== Protein numb homolog (NUMB) in Bos taurus [E1B8G1] ==

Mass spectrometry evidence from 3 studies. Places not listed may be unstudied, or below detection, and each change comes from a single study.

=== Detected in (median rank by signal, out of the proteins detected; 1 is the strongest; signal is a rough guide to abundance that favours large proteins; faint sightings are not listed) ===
* myoblasts: rank 1200 of 4800 (1 study)
* kidney: rank 3000 of 5200 (1 study)
* arcuate nucleus: rank 2900 of 4300 (1 study)